## Drosophila melanogaster Act42A (Actin-42A)

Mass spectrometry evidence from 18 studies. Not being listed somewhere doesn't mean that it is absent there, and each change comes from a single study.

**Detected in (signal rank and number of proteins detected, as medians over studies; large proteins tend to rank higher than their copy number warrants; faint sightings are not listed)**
• S2R+ cells — no. 4 of 4200 (1 study)
• larva — no. 99 of 5100 (2 studies, 60 to 140)
• male accessory gland — no. 120 of 1500 (1 study)
• prepupa — no. 340 of 6900 (1 study)
• head — no. 430 of 4600 (4 studies, 14 to 890)
• S2 cells (Drosophila melanogaster with Cricket paralysis virus) — no. 260 of 1400 (1 study)
• S2 cells — no. 260 of 1400 (1 study)
• whole body — no. 620 of 4900 (2 studies, 75 to 1200)
• testis — no. 1300 of 5700 (1 study)
• preblastoderm embryo extract — no. 1000 of 2500 (1 study)
• flight muscle — no. 1200 of 2200 (1 study)

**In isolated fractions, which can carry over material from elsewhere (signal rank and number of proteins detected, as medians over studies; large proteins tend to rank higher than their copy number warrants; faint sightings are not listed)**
• Kc167 cells, nucleus — no. 460 of 3600 (1 study)
• L2-4 cells, cytoplasm — no. 560 of 3300 (1 study)
• L2-4 cells, chromatin — no. 750 of 3400 (1 study)
• L2-4 cells, membranes — no. 800 of 3900 (1 study)
• brain, mitochondria — no. 610 of 2000 (1 study)

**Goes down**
• Lsp2 RNAi vs lacZ RNAi control, in adult female Drosophila melanogaster at day 4: 1.6× (n=6)

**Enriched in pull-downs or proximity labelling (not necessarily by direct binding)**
• Golgi Mgat2-TurboID vs cytosolic V5-TurboID labeling, in NeutrAvidin pull-downs of biotinylated proteins from fat body of Drosophila melanogaster larvae 6 h after wing imaginal disc ablation: 2.1× (n=3)
• ER BirA*G3-ER vs cytosolic V5-TurboID labeling, in NeutrAvidin pull-downs of biotinylated proteins from fat body of Drosophila melanogaster larvae 6 h after wing imaginal disc ablation: 2× (n=3)
• ER BirA*G3-ER vs cytosolic V5-TurboID labeling, in NeutrAvidin pull-downs of biotinylated proteins from fat body of Drosophila melanogaster larvae 0 h after wing imaginal disc ablation: 2.8× (n=3)
• Myc::Ecd wild-type pull-down vs mock, in anti-Myc immunoprecipitates from Drosophila melanogaster S2 cells: 2.8× (n=4)
• Myc::Ecd del34 pull-down vs mock, in anti-Myc immunoprecipitates from Drosophila melanogaster S2 cells: 3.2× (n=4)